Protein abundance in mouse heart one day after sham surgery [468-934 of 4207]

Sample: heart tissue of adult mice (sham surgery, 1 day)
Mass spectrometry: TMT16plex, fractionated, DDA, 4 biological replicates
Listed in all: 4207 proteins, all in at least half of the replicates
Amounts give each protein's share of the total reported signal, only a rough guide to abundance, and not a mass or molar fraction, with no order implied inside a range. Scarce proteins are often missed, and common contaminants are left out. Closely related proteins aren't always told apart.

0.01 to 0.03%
Alanine--tRNA ligase, cytoplasmic (Aars1); ATP-binding cassette sub-family E member 1 (Abce1); Acyl-CoA dehydrogenase family member 11 (Acad11); Isobutyryl-CoA dehydrogenase, mitochondrial (Acad8); Complex I assembly factor ACAD9, mitochondrial (Acad9); Cytoplasmic aconitate hydratase (Aco1); Peroxisomal acyl-coenzyme A oxidase 1 (Acox1); Alpha-actinin-1 (Actn1); Beta-centractin (Actr1b); Actin-related protein 2 (Actr2); Actin-related protein 3 (Actr3); Hydroxyacid-oxoacid transhydrogenase, mitochondrial (Adhfe1); Adenylosuccinate lyase (Adsl); Afadin (Afdn); AFG1-like ATPase (Afg1l); Adenosylhomocysteinase (Ahcy); Activator of 90 kDa heat shock protein ATPase homolog 1 (Ahsa1).
A-kinase anchor protein 1, mitochondrial (Akap1); 1,5-anhydro-D-fructose reductase (Akr1e2); Acidic leucine-rich nuclear phosphoprotein 32 family member A (Anp32a); Annexin A11 (Anxa11); Annexin A5 (Anxa5); Annexin A7 (Anxa7); AP-2 complex subunit alpha-1 (Ap2a1); AP-2 complex subunit beta (Ap2b1); Adipocyte plasma membrane-associated protein (Apmap); Apolipoprotein A-IV (Apoa4); Apolipoprotein E (Apoe); MICOS complex subunit Mic26 (Apoo); Aquaporin-1 (Aqp1); Coatomer subunit delta (Arcn1); Rho GDP-dissociation inhibitor 1 (Arhgdia); Actin-related protein 2/3 complex subunit 1B (Arpc1b); Isoaspartyl peptidase/L-asparaginase (Asrgl1).
Copper transport protein ATOX1 (Atox1); ATP synthase F(0) complex subunit j, mitochondrial (Atp5mj); Basal cell adhesion molecule (Bcam); B-cell receptor-associated protein 31 (Bcap31); 2-oxoisovalerate dehydrogenase subunit alpha, mitochondrial (Bckdha); 2-oxoisovalerate dehydrogenase subunit beta, mitochondrial (Bckdhb); Branched-chain alpha-ketoacid dehydrogenase kinase (Bckdk); Bcl-2-like protein 13 (Bcl2l13); Flavin reductase (NADPH) (Blvrb); BolA-like protein 3 (Bola3); Bisphosphoglycerate mutase (Bpgm); Basigin (Bsg); Carbonic anhydrase 2 (Ca2); Voltage-dependent calcium channel subunit alpha-2/delta-1 (Cacna2d1); Caldesmon 1 (Cald1); Calcium/calmodulin-dependent protein kinase type II subunit delta (Camk2d); Calnexin (Canx).
Adenylyl cyclase-associated protein 1 (Cap1); Adenylyl cyclase-associated protein 2 (Cap2); Carbonyl reductase [NADPH] 1 (Cbr1); Coiled-coil domain-containing protein 141 (Ccdc141); T-complex protein 1 subunit beta (Cct2); T-complex protein 1 subunit delta (Cct4); Hsp90 co-chaperone Cdc37 (Cdc37); Cell division control protein 42 homolog (Cdc42); Cadherin-2 (Cdh2); Carboxylesterase 1D (Ces1d); Complement factor B (Cfb); Complement factor H (Cfh); Cytoskeleton-associated protein 4 (Ckap4); Creatine kinase B-type (Ckb); Clusterin (Clu); Clustered mitochondria protein homolog (Cluh); UMP-CMP kinase (Cmpk1).
Calponin-3 (Cnn3); Cytochrome c oxidase assembly factor 7 (Coa7); Cordon-bleu protein-like 1 (Cobll1); Collagen alpha-1(XV) chain (Col15a1); Collagen alpha-6(VI) chain (Col6a6); Coatomer subunit beta' (Copb2); COP9 signalosome complex subunit 4 (Cops4); Ubiquinone biosynthesis O-methyltransferase, mitochondrial (Coq3); 2-methoxy-6-polyprenyl-1,4-benzoquinol methylase, mitochondrial (Coq5); Ubiquinone biosynthesis monooxygenase COQ6, mitochondrial (Coq6); Coronin-1C (Coro1c); Cytochrome c oxidase subunit 6A2, mitochondrial (Cox6a2); Cytochrome c oxidase subunit 7A1, mitochondrial (Cox7a1); Cytochrome c oxidase subunit 7A2, mitochondrial (Cox7a2); Cytochrome c oxidase subunit 7A2-like, mitochondrial (Cox7a2l); Cytochrome c oxidase subunit 7C, mitochondrial (Cox7c); Ceruloplasmin (Cp).
Catenin alpha-3 (Ctnna3); Catenin beta-1 (Ctnnb1); Catenin delta-1 (Ctnnd1); Cathepsin D (Ctsd); Src substrate cortactin (Cttn); NADH-cytochrome b5 reductase 1 (Cyb5r1); NADH-cytochrome b5 reductase 3 (Cyb5r3); Dystroglycan 1 (Dag1); Dephospho-CoA kinase domain-containing protein (Dcakd); Decorin (Dcn); Dynactin subunit 1 (Dctn1); Dynactin subunit 2 (Dctn2); D-dopachrome decarboxylase (Ddt); ATP-dependent RNA helicase DDX1 (Ddx1); Spliceosome RNA helicase Ddx39b (Ddx39b); ATP-dependent RNA helicase DDX3X (Ddx3x); DnaJ homolog subfamily A member 2 (Dnaja2).
DnaJ homolog subfamily A member 3, mitochondrial (Dnaja3); DnaJ homolog subfamily A member 4 (Dnaja4); DnaJ homolog subfamily C member 11 (Dnajc11); Mitochondrial import inner membrane translocase subunit TIM14 (Dnajc19); Aspartyl aminopeptidase (Dnpep); Dihydropyrimidinase-related protein 3 (Dpysl3); Desmoglein-2 (Dsg2); Dystonin (Dst); Dual specificity protein phosphatase 3 (Dusp3); Deoxyuridine 5'-triphosphate nucleotidohydrolase (Dut); Cytoplasmic dynein 1 light intermediate chain 1 (Dync1li1); Dysferlin (Dysf); Enoyl-CoA hydratase domain-containing protein 3, mitochondrial (Echdc3); Elongation factor 1-alpha 1 (Eef1a1); Elongation factor 1-beta (Eef1b); Eukaryotic translation initiation factor 1 (Eif1); Eukaryotic translation initiation factor 2 subunit 3, X-linked (Eif2s3x).
Eukaryotic translation initiation factor 3 subunit A (Eif3a); Eukaryotic translation initiation factor 3 subunit I (Eif3i); Eukaryotic initiation factor 4A-I (Eif4a1); Eukaryotic translation initiation factor 4B (Eif4b); Eukaryotic translation initiation factor 4 gamma 1 (Eif4g1); Eukaryotic translation initiation factor 4H (Eif4h); Eukaryotic translation initiation factor 5A-1 (Eif5a); Gamma-enolase (Eno2); Protein 4.1 (Epb41); Persulfide dioxygenase ETHE1, mitochondrial (Ethe1); Ezrin (Ezr); Coagulation factor XIII A chain (F13a1); Fatty acid-binding protein 5 (Fabp5); Fumarylacetoacetase (Fah); Oxaloacetate tautomerase FAHD1, mitochondrial (Fahd1); Oxaloacetate tautomerase Fahd2a, mitochondrial (Fahd2a); Protein FAM210A (Fam210a).
Filamin-binding LIM protein 1 (Fblim1); Adrenodoxin, mitochondrial (Fdx1); Ferrochelatase, mitochondrial (Fech); Fermitin family homolog 2 (Fermt2); Fetuin-B (Fetub); Mitochondrial fission 1 protein (Fis1); Peptidyl-prolyl cis-trans isomerase FKBP1A (Fkbp1a); Peptidyl-prolyl cis-trans isomerase FKBP4 (Fkbp4); Fascin (Fscn1); Ferritin heavy chain (Fth1); RNA-binding protein FXR1 (Fxr1); FYVE and coiled-coil domain-containing protein 1 (Fyco1); Ras GTPase-activating protein-binding protein 1 (G3bp1); Glycine--tRNA ligase (Gars1); Trifunctional purine biosynthetic protein adenosine-3 (Gart); 1,4-alpha-glucan-branching enzyme (Gbe1); Rab GDP dissociation inhibitor beta (Gdi2).
Gap junction alpha-1 protein (Gja1); Glycerol kinase (Gk); Glyoxalase domain-containing protein 4 (Glod4); Glutaredoxin-1 (Glrx); Glutaredoxin-related protein 5, mitochondrial (Glrx5); Glutaminase kidney isoform, mitochondrial (Gls); GMP reductase 1 (Gmpr); Guanine nucleotide-binding protein G(i) subunit alpha-2 (Gnai2); Guanine nucleotide-binding protein G(s) subunit alpha isoforms XLas (Gnas); Guanine nucleotide-binding protein G(I)/G(S)/G(T) subunit beta-1 (Gnb1); Guanine nucleotide-binding protein G(I)/G(S)/G(T) subunit beta-2 (Gnb2); Glypican-1 (Gpc1); Glycerol-3-phosphate dehydrogenase 1-like protein (Gpd1l); Alanine aminotransferase 1 (Gpt); Glyoxylate reductase/hydroxypyruvate reductase (Grhpr); G-rich sequence factor 1 (Grsf1); Gelsolin (Gsn).
Eukaryotic peptide chain release factor GTP-binding subunit ERF3A (Gspt1); Glutathione S-transferase Mu 2 (Gstm2); Glutathione S-transferase omega-1 (Gsto1); Glycogenin-1 (Gyg1); Glycogen [starch] synthase, muscle (Gys1); Histone H1.3 (H1-3); Histone H2A type 2-C (H2ac20); Hepatoma-derived growth factor (Hdgf); Haloacid dehalogenase-like hydrolase domain-containing protein 2 (Hdhd2); Vigilin (Hdlbp); Adenosine 5'-monophosphoramidase HINT1 (Hint1); High mobility group protein HMG-I/HMG-Y (Hmga1); Non-histone chromosomal protein HMG-17 (Hmgn2); Heterogeneous nuclear ribonucleoprotein A1 (Hnrnpa1); Heterogeneous nuclear ribonucleoproteins A2/B1 (Hnrnpa2b1); Heterogeneous nuclear ribonucleoprotein A3 (Hnrnpa3); Heterogeneous nuclear ribonucleoprotein H (Hnrnph1).
Heterogeneous nuclear ribonucleoprotein M (Hnrnpm); Heterogeneous nuclear ribonucleoprotein U (Hnrnpu); GTPase HRas (Hras); 3-hydroxyacyl-CoA dehydrogenase type-2 (Hsd17b10); Peroxisomal multifunctional enzyme type 2 (Hsd17b4); (3R)-3-hydroxyacyl-CoA dehydrogenase (Hsd17b8); Heat shock protein HSP 90-alpha (Hsp90aa1); Heat shock 70 kDa protein 12B (Hspa12b); Heat shock 70 kDa protein 4L (Hspa4l); Heat shock protein beta-6 (Hspb6); Heat shock protein beta-8 (Hspb8); Heat shock protein 105 kDa (Hsph1); E3 ubiquitin-protein ligase HUWE1 (Huwe1); Immunoglobulin heavy constant mu (Ighm); Scaffold protein ILK (Ilk); Iron-sulfur cluster assembly enzyme ISCU (Iscu); Isochorismatase domain-containing protein 2A (Isoc2a).
Integrin alpha-7 (Itga7); Inter-alpha-trypsin inhibitor heavy chain H2 (Itih2); Lysine--tRNA ligase (Kars1); Far upstream element-binding protein 2 (Khsrp); Kelch-like protein 41 (Klhl41); Importin subunit beta-1 (Kpnb1); Kynurenine--oxoglutarate transaminase 3 (Kyat3); Cytosol aminopeptidase (Lap3); Galectin-1 (Lgals1); LIM and calponin homology domains-containing protein 1 (Limch1); Protein ERGIC-53 (Lman1); Lamin-B2 (Lmnb2); Leiomodin-2 (Lmod2); Leucyl-cystinyl aminopeptidase (Lnpep); Leukotriene A-4 hydrolase (Lta4h); Acyl-protein thioesterase 1 (Lypla1); LYR motif-containing protein 4 (Lyrm4).
Complex III assembly factor LYRM7 (Lyrm7); Dual specificity mitogen-activated protein kinase kinase 2 (Map2k2); Microtubule-associated protein RP/EB family member 1 (Mapre1); Cell surface glycoprotein MUC18 (Mcam); Malignant T-cell-amplified sequence 1 (Mcts1); NADP-dependent malic enzyme (Me1); Enoyl-[acyl-carrier-protein] reductase, mitochondrial (Mecr); Microsomal glutathione S-transferase 1 (Mgst1); MICOS complex subunit MIC13 (Micos13); Protein MIX23 (Mix23); Muscular LMNA-interacting protein (Mlip); Malonyl-CoA decarboxylase, mitochondrial (Mlycd); Large ribosomal subunit protein bL12m (Mrpl12); Large ribosomal subunit protein mL53 (Mrpl53); Large ribosomal subunit protein bL9m (Mrpl9); Small ribosomal subunit protein mS27 (Mrps27); Methionine-R-sulfoxide reductase B2, mitochondrial (Msrb2).
Mitochondrial amidoxime reducing component 2 (Mtarc2); ATP synthase F(0) complex subunit 8 (Mtatp8); Cytochrome c oxidase subunit 1 (Mtco1); C-1-tetrahydrofolate synthase, cytoplasmic (Mthfd1); Metaxin-1 (Mtx1); Major vault protein (Mvp); Myosin-11 (Myh11); Myosin, heavy polypeptide 13, skeletal muscle (Myh13); Myosin-2 (Myh2); Myosin-3 (Myh3); Myosin-4 (Myh4); Myosin light chain 4 (Myl4); Myosin light chain kinase, smooth muscle (Mylk); Unconventional myosin-XVIIIa (Myo18a); Unconventional myosin-Ic (Myo1c); Myotilin (Myot); Myopalladin (Mypn).
Nicotinate phosphoribosyltransferase (Naprt); ATP-dependent (S)-NAD(P)H-hydrate dehydratase (Naxd); NAD(P)H-hydrate epimerase (Naxe); Neutral cholesterol ester hydrolase 1 (Nceh1); Nucleolin (Ncl); NADH dehydrogenase [ubiquinone] 1 alpha subcomplex subunit 1 (Ndufa1); NADH dehydrogenase [ubiquinone] 1 alpha subcomplex subunit 3 (Ndufa3); NADH dehydrogenase [ubiquinone] 1 alpha subcomplex assembly factor 2 (Ndufaf2); Arginine-hydroxylase NDUFAF5, mitochondrial (Ndufaf5); NADH dehydrogenase [ubiquinone] 1 beta subcomplex subunit 1 (Ndufb1); NADH dehydrogenase [ubiquinone] 1 beta subcomplex subunit 7 (Ndufb7); NADH dehydrogenase [ubiquinone] 1 beta subcomplex subunit 8, mitochondrial (Ndufb8); E3 ubiquitin-protein ligase NEDD4 (Nedd4); Cysteine desulfurase (Nfs1); NFU1 iron-sulfur cluster scaffold homolog, mitochondrial (Nfu1); Nidogen-2 (Nid2); Deaminated glutathione amidase (Nit1).
Omega-amidase NIT2 (Nit2); Puromycin-sensitive aminopeptidase (Npepps); Ribosyldihydronicotinamide dehydrogenase [quinone] (Nqo2); NSFL1 cofactor p47 (Nsfl1c); Nuclear mitotic apparatus protein 1 (Numa1); OCIA domain-containing protein 1 (Ociad1); 5-oxoprolinase (Oplah); Oxysterol-binding protein 1 (Osbp); Oxidoreductase NAD-binding domain-containing protein 1 (Oxnad1); Protein disulfide-isomerase (P4hb); Proliferation-associated protein 2G4 (Pa2g4); Polyadenylate-binding protein 1 (Pabpc1); Protein kinase C and casein kinase substrate in neurons protein 2 (Pacsin2); PALM2-AKAP2 fusion protein (Pakap); Palladin (Palld); Palmdelphin (Palmd); Pyruvate carboxylase, mitochondrial (Pc).
Protein-L-isoaspartate(D-aspartate) O-methyltransferase (Pcmt1); 28 kDa heat- and acid-stable phosphoprotein (Pdap1); Protein disulfide-isomerase A4 (Pdia4); Protein disulfide-isomerase A6 (Pdia6); [Pyruvate dehydrogenase (acetyl-transferring)] kinase isozyme 4, mitochondrial (Pdk4); PGC-1 and ERR-induced regulator in muscle protein 1 (Perm1); ATP-dependent 6-phosphofructokinase, liver type (Pfkl); ATP-dependent 6-phosphofructokinase, platelet type (Pfkp); Profilin-1 (Pfn1); Phosphoglycerate mutase 1 (Pgam1); 6-phosphogluconate dehydrogenase, decarboxylating (Pgd); Phosphoglucomutase-like protein 5 (Pgm5); Glycerol-3-phosphate phosphatase (Pgp); Peptidyl-prolyl cis-trans isomerase NIMA-interacting 1 (Pin1); Presequence protease, mitochondrial (Pitrm1); Plasminogen (Plg); Perilipin-3 (Plin3).
Pyridoxal phosphate homeostasis protein (Plpbp); Mitochondrial-processing peptidase subunit alpha (Pmpca); Mitochondrial-processing peptidase subunit beta (Pmpcb); Polyribonucleotide nucleotidyltransferase 1, mitochondrial (Pnpt1); Inorganic pyrophosphatase (Ppa1); Peptidyl-prolyl cis-trans isomerase B (Ppib); Serine/threonine-protein phosphatase PP1-alpha catalytic subunit (Ppp1ca); Serine/threonine-protein phosphatase PP1-beta catalytic subunit (Ppp1cb); Protein phosphatase 1 regulatory subunit 3A (Ppp1r3a); Serine/threonine-protein phosphatase 5 (Ppp5c); 5'-AMP-activated protein kinase catalytic subunit alpha-2 (Prkaa2); cAMP-dependent protein kinase catalytic subunit alpha (Prkaca); cAMP-dependent protein kinase type II-alpha regulatory subunit (Prkar2a); Prostamide/prostaglandin F synthase (Prxl2b); Proteasome subunit alpha type-1 (Psma1); Proteasome subunit alpha type-2 (Psma2); Proteasome subunit alpha type-4 (Psma4).
26S proteasome regulatory subunit 4 (Psmc1); 26S proteasome regulatory subunit 7 (Psmc2); 26S proteasome regulatory subunit 6A (Psmc3); 26S proteasome regulatory subunit 6B (Psmc4); 26S proteasome regulatory subunit 8 (Psmc5); 26S proteasome regulatory subunit 10B (Psmc6); 26S proteasome non-ATPase regulatory subunit 2 (Psmd2); 26S proteasome non-ATPase regulatory subunit 4 (Psmd4); 26S proteasome non-ATPase regulatory subunit 6 (Psmd6); Prostaglandin reductase 2 (Ptgr2); Prostaglandin reductase-3 (Ptgr3); Tyrosine-protein phosphatase non-receptor type 11 (Ptpn11); Transcriptional activator protein Pur-alpha (Pura); Glutamine--tRNA ligase (Qars1); Dihydropteridine reductase (Qdpr); Ras-related protein Rab-10 (Rab10); Ras-related protein Rab-11B (Rab11b).
Ras-related protein Rab-1A (Rab1a); Ras-related protein Rab-1B (Rab1b); Ras-related protein Rab-5C (Rab5c); Small ribosomal subunit protein RACK1 (Rack1); Ras-related protein Rap-1A (Rap1a); RNA-binding motif protein, X chromosome (Rbmx); Transforming protein RhoA (Rhoa); Regulator of microtubule dynamics protein 1 (Rmdn1); Ribonuclease inhibitor (Rnh1); Reactive oxygen species modulator 1 (Romo1); Large ribosomal subunit protein uL16 (Rpl10); Large ribosomal subunit protein eL20 (Rpl18a); Large ribosomal subunit protein eL21 (Rpl21); Large ribosomal subunit protein uL14 (Rpl23); Large ribosomal subunit protein eL28 (Rpl28); Large ribosomal subunit protein eL32 (Rpl32); Large ribosomal subunit protein uL3-like (Rpl3l).
Large ribosomal subunit protein uL4 (Rpl4); Large ribosomal subunit protein uL18 (Rpl5); Large ribosomal subunit protein eL8 (Rpl7a); Large ribosomal subunit protein uL6 (Rpl9); Large ribosomal subunit protein P2 (Rplp2); Dolichyl-diphosphooligosaccharide--protein glycosyltransferase subunit 1 (Rpn1); Small ribosomal subunit protein eS10 (Rps10); Small ribosomal subunit protein uS17 (Rps11); Small ribosomal subunit protein eS12 (Rps12); Small ribosomal subunit protein uS11 (Rps14); Small ribosomal subunit protein uS8 (Rps15a); Small ribosomal subunit protein uS9 (Rps16); Small ribosomal subunit protein eS17 (Rps17); Small ribosomal subunit protein uS13 (Rps18); Small ribosomal subunit protein eS19 (Rps19); Small ribosomal subunit protein uS5 (Rps2); Small ribosomal subunit protein eS21 (Rps21).
Small ribosomal subunit protein eS28 (Rps28); Small ribosomal subunit protein uS14 (Rps29); Small ribosomal subunit protein eS4 (Rps4x); Small ribosomal subunit protein eS7 (Rps7); Small ribosomal subunit protein eS8 (Rps8); Small ribosomal subunit protein uS4 (Rps9); Small ribosomal subunit protein uS2 (Rpsa); Ras suppressor protein 1 (Rsu1); RNA-splicing ligase RtcB homolog (Rtcb); Reticulon-3 (Rtn3); Reticulon-4 (Rtn4); NAD(P)H oxidoreductase RTN4IP1, mitochondrial (Rtn4ip1); Protein S100-A6 (S100a6); Phosphatidylinositol-3-phosphatase SAC1 (Sacm1l); SAP domain-containing ribonucleoprotein (Sarnp); Serine--tRNA ligase, cytoplasmic (Sars1); Saccharopine dehydrogenase-like oxidoreductase (Sccpdh).
Protein SCO1 homolog, mitochondrial (Sco1); Epimerase family protein SDR39U1 (Sdr39u1); Septin-7 (Septin7); Septin-9 (Septin9); SERPINE1 mRNA-binding protein 1 (Serbp1); Serine hydrolase-like protein (Serhl); Alpha-1-antitrypsin 1-4 (Serpina1d); Alpha-1-antitrypsin 1-5 (Serpina1e); Serine protease inhibitor A3N (Serpina3n); Serpin B6 (Serpinb6); NK13 (Serpinb6b); Alpha-2-antiplasmin (Serpinf2); Alpha-sarcoglycan (Sgca); SH3 domain-binding glutamic acid-rich protein (Sh3bgr); Endophilin-B1 (Sh3glb1); Serine hydroxymethyltransferase, mitochondrial (Shmt2); Solute carrier family 12 member 7 (Slc12a7).
Monocarboxylate transporter 1 (Slc16a1); Mitochondrial coenzyme A transporter SLC25A42 (Slc25a42); Long-chain fatty acid transport protein 1 (Slc27a1); Band 3 anion transport protein (Slc4a1); Sodium/calcium exchanger 1 (Slc8a1); SRA stem-loop-interacting RNA-binding protein, mitochondrial (Slirp); Sarcolemmal membrane-associated protein (Slmap); Small muscular protein (Smpx); Staphylococcal nuclease domain-containing protein 1 (Snd1); Alpha-1-syntrophin (Snta1); Superoxide dismutase [Cu-Zn] (Sod1); Sepiapterin reductase (Spr); Spectrin alpha chain, erythrocytic 1 (Spta1); Spectrin beta chain, erythrocytic (Sptb); Sulfide:quinone oxidoreductase, mitochondrial (Sqor); Hsc70-interacting protein (St13); Stomatin (Stom).
Succinate--CoA ligase [GDP-forming] subunit beta, mitochondrial (Suclg2); Surfeit locus protein 1 (Surf1); Transport and Golgi organization 2 homolog (Tango2); Tubulin-specific chaperone A (Tbca); Telethonin (Tcap); T-complex protein 1 subunit alpha (Tcp1); Mitochondrial import inner membrane translocase subunit Tim13 (Timm13); Tight junction protein 1 (Tjp1); Transketolase (Tkt); Transmembrane emp24 domain-containing protein 10 (Tmed10); Troponin C, slow skeletal and cardiac muscles (Tnnc1); Target of Myb1 membrane trafficking protein (Tom1); Mitochondrial import receptor subunit TOM5 homolog (Tomm5); Mitochondrial import receptor subunit TOM70 (Tomm70); Tropomyosin beta chain (Tpm2); Tropomyosin alpha-3 chain (Tpm3); Tropomyosin alpha-4 chain (Tpm4).
Triadin (Trdn); Tetratricopeptide repeat protein 38 (Ttc38); Tubulin beta-2A chain (Tubb2a); Beta-taxilin (Txlnb); Thioredoxin domain-containing protein 17 (Txndc17); Thioredoxin reductase 1, cytoplasmic (Txnrd1); Thioredoxin reductase 2, mitochondrial (Txnrd2); Ubiquitin-conjugating enzyme E2 L3 (Ube2l3); Ubiquitin-conjugating enzyme E2 N (Ube2n); UBX domain-containing protein 4 (Ubxn4); Ubiquitin carboxyl-terminal hydrolase isozyme L1 (Uchl1); Ubiquitin carboxyl-terminal hydrolase 14 (Usp14); Ubiquitin carboxyl-terminal hydrolase 5 (Usp5); Vesicle-associated membrane protein 3 (Vamp3); Vesicle-associated membrane protein-associated protein A (Vapa); Valine--tRNA ligase (Vars1); Intermembrane lipid transfer protein VPS13C (Vps13c).
Vacuolar protein sorting-associated protein 35 (Vps35); WD repeat domain phosphoinositide-interacting protein 1 (Wipi1); Xanthine dehydrogenase/oxidase (Xdh); Y-box-binding protein 1 (Ybx1); 14-3-3 protein beta/alpha (Ywhab); 14-3-3 protein theta (Ywhaq); Abscission/NoCut checkpoint regulator (Zfyve19); Zyxin (Zyx).